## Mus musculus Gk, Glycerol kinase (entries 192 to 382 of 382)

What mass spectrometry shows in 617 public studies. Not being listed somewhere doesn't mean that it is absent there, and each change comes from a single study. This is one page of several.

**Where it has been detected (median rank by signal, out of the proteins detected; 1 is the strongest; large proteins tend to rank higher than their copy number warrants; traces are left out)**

* calvaria [#3000 of 4600 (1 study)]
* C2C12 cells [#3500 of 6100 (2 studies, 3100 to 3800)]
* naive CD8+ T cells [#2900 of 4300 (1 study)]
* neuroblastoma tumor [#4100 of 8200 (2 studies, 4000 to 4100)]
* pancreatic islets [#4200 of 8500 (2 studies, 3100 to 5200)]
* mast cells [#3700 of 6600 (1 study)]
* thymus [#4000 of 7900 (2 studies, 3500 to 4500)]
* CD4+ T cells [#3800 of 7100 (5 studies, 2900 to 5000)]
* iKras PDAC cells [#3400 of 5100 (1 study)]
* soleus muscle [#3300 of 5000 (3 studies, 3300 to 3500)]
* small cell lung cancer cells [#3800 of 5700 (1 study)]
* pluripotent stem cells [#4300 of 7000 (1 study)]
* femur [#4200 of 6200 (1 study)]
* Th17 cells [#4100 of 6000 (1 study)]
* subcutaneous white adipose tissue [#4600 of 7100 (2 studies, 3900 to 5300)]
* MutuDC cells [#4400 of 6400 (1 study)]
* embryo head [#4700 of 7400 (1 study)]
* forearm bone [#4500 of 6400 (1 study)]
* MIN6 cells [#5200 of 8300 (1 study)]
* fibroblasts [#5100 of 7900 (1 study)]

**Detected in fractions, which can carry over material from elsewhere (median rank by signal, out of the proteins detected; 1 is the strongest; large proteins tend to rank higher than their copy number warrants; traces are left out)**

* hippocampus, autophagic vesicles [#130 of 1800 (1 study)]
* kidney, integral membranes [#130 of 1700 (1 study)]
* forebrain, integral membranes [#200 of 1900 (1 study)]
* heart, integral membranes [#170 of 1100 (1 study)]
* prefrontal cortex, synaptic membranes [#320 of 3100 (1 study)]
* liver, cytoplasm [#490 of 6600 (1 study)]
* spinal cord, insoluble fraction [#390 of 3800 (1 study)]
* liver, post-nuclear supernatant [#400 of 3800 (1 study)]
* kidney, mitochondria [#270 of 1600 (1 study)]
* liver, extracellular vesicles [#260 of 1400 (1 study)]
* striatum, synaptosomes [#640 of 7800 (1 study)]
* cerebral cortex, synaptoneurosomes [#570 of 5500 (2 studies, 540 to 590)]
* striatum, synaptic mitochondria [#250 of 1000 (1 study)]
* brain, mitochondria [#380 of 2400 (3 studies, 320 to 400)]
* kidney, nuclear extract [#690 of 7200 (1 study)]
* brain, membranes [#510 of 3900 (3 studies, 370 to 760)]
* heart, membranes [#520 of 3800 (2 studies, 390 to 650)]
* brain and spinal cord, myelin [#630 of 4400 (1 study)]
* heart, mitochondria [#400 of 1600 (4 studies, 320 to 590)]
* striatum, synaptic membranes [#540 of 2700 (2 studies, 500 to 580)]
* liver, membranes [#620 of 3500 (1 study)]
* brain, synaptoneurosomes [#690 of 4300 (1 study)]
* cerebral cortex, synaptosomes [#860 of 6400 (2 studies, 460 to 1300)]
* hippocampus, P2 membrane fraction [#580 of 2900 (1 study)]
* cerebellum, synaptic membranes [#610 of 3000 (1 study)]
* hippocampus, synaptosomes [#700 of 3900 (6 studies, 510 to 1100)]
* synaptosomes [#610 of 3000 (1 study)]
* hippocampus, synaptic membranes [#620 of 2900 (1 study)]
* spleen, integral membranes [#560 of 2200 (1 study)]
* intestine, integral membranes [#580 of 1900 (1 study)]
* inferior colliculus, synaptosome-enriched P2 fraction [#950 of 4700 (1 study)]
* C2C12 cells, nucleus [#1100 of 5800 (1 study)]
* heart, decellularized extracellular matrix [#750 of 2600 (1 study)]
* lung, extracellular vesicles [#910 of 3600 (1 study)]
* brown adipose tissue, mitochondria [#1100 of 4300 (1 study)]
* heart left ventricle, soluble fraction [#1100 of 3800 (1 study)]
* retina, membranes [#1200 of 4200 (1 study)]
* liver, nuclear extract [#1500 of 6500 (1 study)]
* bone marrow, membranes [#2200 of 8500 (1 study)]

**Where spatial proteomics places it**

* mitochondrion [cortical neurons, E14TG2a cells, RAW264.7 cells]

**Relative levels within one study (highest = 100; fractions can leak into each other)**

* kidney mitochondria 100, heart mitochondria 29, liver mitochondria 9, brown adipose tissue mitochondria 5
* right ventricle 100, left atrium 68, right atrium 51, left ventricle 50
* kidney 100, lung 48, telencephalon 46, liver 45, down to skeletal muscle 32
* kidney 100, liver 28, brain 21
* kidney 100, thymus 1, lung 1, spleen 1
* BV-2 cells 100, cultured microglia 26, microglia 11
* kidney 100, liver 27, brain 19
* kidney 100, liver 24, brain 14, heart 13, down to subcutaneous white adipose tissue 2
* dorsal spinal cord 100, dorsal root ganglion 38, paw skin 24, sciatic nerve 18
* fractions of 4T1 cells: blebbisomes 100, 2800 g pellet 96, motile vesicles 81, large extracellular vesicles 42, down to small extracellular vesicles 15

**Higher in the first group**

* activated vs naive, in primary B cells from mouse lymph nodes: 2.2x (n=3)
* TLR9 ligand added vs none, in wild-type B cells stimulated with anti-IgM and anti-CD40, in splenic CD23+ B cells from mice, purified and stimulated in vitro: 1.9x (n=4)
* TLR9 ligand added vs none, in Rock1 knockout B cells stimulated with anti-IgM and anti-CD40, in splenic CD23+ B cells from mice, purified and stimulated in vitro: 1.7x (n=4)
* anti-CD40 + IL-4 (40 h) vs naive, in B cells purified from lymph nodes of adult C57BL/6 mice: 2.2x (n=3)
* anti-IgM (40 h) vs naive, in B cells purified from lymph nodes of adult C57BL/6 mice: 1.7x (n=3)
* anti-IgM + anti-CD40 (40 h) vs naive, in B cells purified from lymph nodes of adult C57BL/6 mice: 2x (n=3)
* anti-IgM + anti-CD40 + IL-4 (40 h) vs naive, in B cells purified from lymph nodes of adult C57BL/6 mice: 4.9x (n=3)
* anti-IgM + IL-4 (40 h) vs naive, in B cells purified from lymph nodes of adult C57BL/6 mice: 3.9x (n=3)
* mTOR inhibitor (5 days) vs normal E4.5, in single pre-implantation mouse embryos: 3.3x (n=4)
* Compound 27 Elovl1 inhibitor (5 days) vs vehicle, in cytoplasmic fraction of bone marrow cells from INR leukemic mice co-cultured with bone marrow endothelial cells: 1.5x (n=3)
* LPS (48 h) vs untreated, wild type, in bone marrow-derived macrophages from mice: 2.1x (n=3)
* LPS (10 ng/ml, 24 h) vs untreated, in bone marrow-derived macrophages differentiated in vitro with M-CSF from C57BL/6J mice: 1.6x (n=4)
* 4 weeks vs 1 week of age, in brain of C57BL/6J mice: 3.6x (n=9)
* cold (6 °C) for 24 h vs thermoneutrality (30 °C), in crude mitochondrial fraction from brown adipose tissue of adult mice: quantified only in cold 24 h (n=3)
* cold (6 °C) for 3 days vs thermoneutrality (30 °C), in crude mitochondrial fraction from brown adipose tissue of adult mice: quantified only in cold 3 d (n=3)
* cold (6 °C) for 7 days vs thermoneutrality (30 °C), in crude mitochondrial fraction from brown adipose tissue of adult mice: quantified only in cold 7 d (n=3)
* germline Ucp1 knockout vs wild type, in brown adipose tissue of adult mice: 2x (n=8)
* high-fat diet vs normal chow diet, in interscapular brown adipose tissue of mice: 1.6x (n=4)
* 12 weeks high-fat diet vs chow diet, in wild type, in brown adipose tissue of mice: 3.1x (n=4)
* CD3/CD28 activation for 24 h vs non-stimulated, empty vector, in primary CD4+ T cells from mice transduced with an empty vector: 1.7x (n=4)
* CD3/CD28 activation for 48 h vs non-stimulated, empty vector, in primary CD4+ T cells from mice transduced with an empty vector: 3x (n=4)
* germ-free vs conventional microbiota, in cecum of adult female C57BL/6J mice: 5.4x (n=7)
* Citrobacter rodentium infection (14 days) vs uninfected, in epithelial Dhps-deleted mice, in isolated colonic epithelial cells of mice: 7.4x (n=3)
* epithelial Dhps deletion vs floxed control, both infected with Citrobacter rodentium, in isolated colonic epithelial cells of mice: 6x (n=3)
* CYLD-deficient vs wild-type, day 3 of reprogramming, in mouse embryonic fibroblasts and early iPSC colonies during reprogramming with Yamanaka factors: 1.6x (n=3)
* CYLD-deficient vs wild-type, day 4 of reprogramming, in mouse embryonic fibroblasts and early iPSC colonies during reprogramming with Yamanaka factors: 2.1x (n=3)
* 48 h vs 0 h, in mouse embryonic stem cell-derived gastruloids: 1.8x (n=3)
* Ssbp1 knockout vs control, in ultrapure mitochondria isolated from hearts of 17-week-old mice: 2.1x (n=5)
* cardiac-specific Cox10 knockout vs wild type, in heart of young mice: 1.5x (n=5)
* Polrmt knockout vs control, in Percoll-purified mitochondria from hearts of mice: 2.4x (n=9)
* Tfam knockout vs control, in Percoll-purified mitochondria from hearts of mice: 3.1x (n=2)
* Mterf4 knockout vs control, in Percoll-purified mitochondria from hearts of mice: 2.8x (n=4)
* Lrpprc knockout vs control, in Percoll-purified mitochondria from hearts of mice: 2.1x (n=3)
* Twnk knockout vs control, in Percoll-purified mitochondria from hearts of mice: 1.9x (n=3)
* day 4 neutrophils vs day 0 progenitors, control cells, in neutrophils differentiated from mouse Hoxb8 cells for 4 days vs mouse Hoxb8 cell-derived progenitors, before differentiation: 2.2x (n=3)
* LPS (24 h) vs untreated, in wild type cells, in immortalized adult-derived mouse microglial (IMG) cells: 2x (n=3)
* LPS (24 h) vs untreated, in Kdm5b knockout cells, in immortalized adult-derived mouse microglial (IMG) cells: 2x (n=3)
* Pam3CSK4 (100 ng/mL, 6 h) vs untreated, in immortalized bone-marrow-derived macrophages from mice: 2.4x (n=3)
* Pam3CSK4 priming then transfected Kdo2-lipid A vs untreated, in immortalized bone-marrow-derived macrophages from mice: 2.3x (n=3)
* Pam3CSK4 priming then transfected lipid IVa vs untreated, in immortalized bone-marrow-derived macrophages from mice: 1.8x (n=3)
* LPS (6 h) vs untreated, in immortalized mouse macrophages (wild type): 1.7x (n=3)
* LPS (24 h) vs untreated, in immortalized mouse macrophages (wild type): 2.4x (n=3)
* LPS (24 h) vs untreated, in MARCKS knockout cells, in immortalized mouse macrophages with CRISPR MARCKS knockout: 2.2x (n=3)
* Stard7 intestinal epithelial knockout vs Stard7 floxed control, in Apc+/Min mice, in intestinal crypts from 100-day-old Apc+/Min mice: 3x (n=5)
* hymeglusin vs untreated control, in mouse small intestinal organoids grown in culture: 2.2x (n=3)
* differentiated enterocyte-like state (Wnt inhibition with IWP-2) vs crypt-like state (Wnt stimulation with CHIR99021), in mini-gut organoids grown from mouse Lgr5+ intestinal stem cells in Matrigel: 1.5x (n=3)
* 4 weeks vs 1 week of age, in kidney of C57BL/6J mice: 5.2x (n=10)
* high-fat diet vs chow diet, both vehicle-treated, in liver tissue of adult male C57BL/6N mice on a high-fat diet vs liver tissue of adult male C57BL/6N mice on a chow diet: 1.6x (n=3)
* IMT vs vehicle, both on a chow diet, in ultrapure mitochondria isolated from liver of adult male C57BL/6N mice on a chow diet: 1.6x (n=3)
* lanifibranor (30 mg/kg, 21 days) vs vehicle, in liver of female Lal-/- (lysosomal acid lipase-deficient) mice: 1.9x (n=4)
* high-fat diet vs regular chow diet, 3 months, in liver of Ldlr-deficient mice: 1.8x (n=6)
* high-fat diet vs regular chow diet, 6 months, in liver of Ldlr-deficient mice: 1.5x (n=6)
* high-fat diet vs normal chow diet, in liver of mice: 1.6x (n=8)
* Neisseria OMVs (50 µg/mL, 24 h) vs PBS, in mouse macrophages in culture: 2.7x (n=3)
* LPS (100 ng/ml, 24 h) vs untrained, in macrophages differentiated in culture from mouse Hoxb8 progenitors with M-CSF: 1.6x (n=4)
* APP NL-G-F knock-in vs wild type, 12 months old, in CD11b-positive microglia isolated from cerebrum of mice: 1.5x (n=3)
* CpG vs mock, in MutuDC dendritic cell line from mouse: 2.3x (n=3)
* postnatal day 5 vs day 2, in oocytes isolated from mouse ovaries: 3.2x (n=6)
* postnatal day 10 vs day 5, in oocytes isolated from mouse ovaries: 1.5x (n=6)
* postnatal day 15 vs day 10, in oocytes isolated from mouse ovaries: 2.4x (n=6)
* Mfn2 knockout vs control, at 8 weeks, in YFP-high sorted Purkinje neurons of mice: 1.6x (n=3)
* IFN-γ and LPS (24 h) vs untreated, in mouse RAW264.7 macrophage cell line: 4.2x (n=3, technical repeats)
* LPS vs untreated, in ROSA control knockout cells, in RAW264.7-Dox-Cas9 mouse macrophage cells with Cas9 induced by doxycycline: 2.8x (n=3)
* Ube2h conditional knockout (Vav1-Cre) vs wild type, in sorted blood reticulocytes of mice: 1.5x (n=3)
* imiquimod with vehicle gel vs vehicle gel only, in back skin of adult mice: 5.9x (n=6)
* dietary restriction vs ad libitum feeding, in small intestinal crypts of young mice: 2.4x (n=4)
* zygotene vs leptotene spermatocytes, in sorted male germ cells from mouse testis: 1.9x (n=3)
* early diplotene vs late pachytene spermatocytes, in sorted male germ cells from mouse testis: 1.8x (n=3)
* high-fat diet vs control diet, in subcutaneous white adipose tissue of adult male C57BL/6 mice: 2.9x (n=6)
* high-fat diet in low responders vs control diet, in subcutaneous white adipose tissue of adult male C57BL/6 mice: 2.5x (n=5)
* cold (5 °C) vs thermoneutral (30 °C), 3 weeks, in subcutaneous white adipose tissue of male C57BL/6J mice: 11x (n=5)
* Pax6+/- mutant vs Pax6+/+ control, basal tears, in tears of adult female mice: 1.8x (n=5)

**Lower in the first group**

* smooth muscle Srf knockout vs Cre-negative control, in whole aorta of Srf-floxed mice treated with tamoxifen: 1.6x (n=6)
* blastocyst vs full-grown oocyte, in blastocysts from C57BL/6J female x PWK/PhJ male mice, cultured in vitro from 8-cell embryos vs full-grown oocytes of C57BL/6J female mice: 2x (n=2)
* CPT1 inhibitor vs none, both under mTOR inhibitor for 5 days, in single pre-implantation mouse embryos: 1.6x (n=4)
* Emc3 knockout vs floxed control, in brown adipose tissue of mice: 4.2x (n=3)
* insulin glargine vs vehicle, in Atm knockout, in cerebellum of adult mice: 2.4x (n=3)
* ZNG1 mutant vs wild type, both with Beng50, in cultured mouse cells with mutant ZNG1 vs cultured mouse cells with wild-type ZNG1: 2x (n=4)
* Usp30 knockout vs wild type, IL-2 maintained, in in vitro activated cytotoxic T lymphocytes from mouse, maintained in IL-2: 1.7x (n=4)
* Usp30 knockout vs wild type, both restimulated with anti-CD3 for 4.5 h plus cycloheximide, in in vitro activated cytotoxic T lymphocytes from mouse, maintained in IL-2: 2x (n=4)
* XO vs XX wild type, in female 1.8 XX mouse embryonic stem cells: 1.8x (n=6)
* epiblast-like cells (48 h differentiation) vs naive embryonic stem cells, both wild type, in epiblast-like cells differentiated for 48 h from mouse J1 embryonic stem cells vs naive mouse J1 embryonic stem cells cultured in 2i/LIF: 4.9x (n=3)
* Rbm20 R636Q knock-in vs wild type, in NP-40 soluble fraction of left ventricles of 14-17 week old mice: 1.4x (n=6)
* unilateral ureteral obstruction vs sham operation, in kidney of adult mice: 7.5x (n=5)
* liver-specific Uox knockout vs control, in kidney of mice with hepatocyte-specific Uox deletion and control mice: 1.7x (n=6)
* SEKI melanoma xenograft cachexia vs tumour-free controls, females, in liver of BALB/c nude mice: 1.3x (n=2)
* 4 weeks vs 1 week of age, in liver of C57BL/6J mice: 1.7x (n=10)
* hepatocyte Tsc1 knockout with RagA GTP vs wild type, in livers of adult female mice after 24 h fasting: 2x (n=4)
* 4F mini-oocytes (day 21) vs in vivo fully grown oocytes, in oocyte-like cells (mini-oocytes) induced in culture from mouse embryonic stem cells vs fully grown oocytes collected from ovaries of mice: 2.9x (n=3)
* 8F mini-oocytes (day 21) vs in vivo fully grown oocytes, in oocyte-like cells (mini-oocytes) induced in culture from mouse embryonic stem cells vs fully grown oocytes collected from ovaries of mice: 3.3x (n=3)
* Pkp2 conditional knockout vs control, in right ventricle of mice: 1.4x (n=5)
* zileuton vs vehicle gel, both with imiquimod, in back skin of adult mice: 1.7x (n=6)
* cligosiban vs vehicle gel, both with imiquimod, in back skin of adult mice: 2x (n=6)
* anti-IL-17RA antibody vs vehicle gel, both with imiquimod, in back skin of adult mice: 1.7x (n=6)
* Mov10l1 conditional knockout vs littermate control, in testes of adult mice: 5.6x (n=5)

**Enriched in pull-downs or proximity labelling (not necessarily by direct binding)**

* 10 µM sterculic acid vs vehicle, no LPS, in streptavidin pull-downs of biotin-tetrazine clicked proteins from mouse DC2.4 dendritic cells: 2.1x (n=3)
* 10 µM sterculic acid vs vehicle, both after 100 ng/mL LPS for 24 h, in streptavidin pull-downs of biotin-tetrazine clicked proteins from mouse DC2.4 dendritic cells: 2.5x (n=3)
* hydroxylamine-treated vs no-hydroxylamine control, untreated cells, in acyl-biotin exchange pull-downs from immortalized mouse bone marrow-derived macrophages: 22x (n=3)
* hydroxylamine-treated vs no-hydroxylamine control, LPS-stimulated cells, in acyl-biotin exchange pull-downs from immortalized mouse bone marrow-derived macrophages: 26x (n=3)

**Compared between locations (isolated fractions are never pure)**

* MoVes vs small EVs, in extracellular vesicles from mouse 4T1 breast cancer cells: 5.9x higher (n=3)
* MoVes vs large EVs, in extracellular vesicles from mouse 4T1 breast cancer cells: 1.6x higher (n=3)
* distal vs proximal colon epithelium, in Mus musculus: 15x higher (n=4)
* dorsal spinal cord vs dorsal root ganglia, in Mus musculus: 2.7x higher (n=6)
* villi vs crypts, both pair-fed, in Mus musculus: 3.3x higher (n=7)
* kidney vs liver, in Mus musculus mitochondria: 12x higher (n=5)
* kidney vs liver, in Mus musculus ribosomes: quantified only in Kidney (n=4)
* kidney vs brain, in Mus musculus: 4.6x higher (n=2)
* kidney vs brain, in Mus musculus: 5.3x higher (n=2)
* kidney vs liver, ZT4, in Mus musculus nuclear extract: 3.1x higher (n=3)
* kidney vs liver, ZT7, in Mus musculus nuclear extract: 5.3x higher (n=3)
* kidney vs liver, ZT10, in Mus musculus nuclear extract: 3.7x higher (n=3)
* abscess vs cortex, 4 days post infection, in Mus musculus: 3.5x lower (n=3)
* abscess vs cortex, 10 days post infection, in Mus musculus: 16x lower (n=2)
* Lgr5-high cells vs Lgr5-low cells, in Mus musculus: 3.5x lower (n=12)
* liver vs kidney, in Mus musculus: 2.2x lower (n=4)
* liver vs brain, in Mus musculus: 1.5x higher (n=2)
* lung vs kidney, in Mus musculus: 170x lower (n=3)
* lung vs liver, ZT7, in Mus musculus nuclear extract: 1.9x lower (n=3)
* lung vs liver, ZT10, in Mus musculus nuclear extract: 7x lower (n=3)
* outer nuclear layer vs photoreceptor segments, in control mice, in Mus musculus: 1.7x lower (n=6)
* right atrium vs right ventricle, in heart tissue of mice: 1.8x lower (n=3)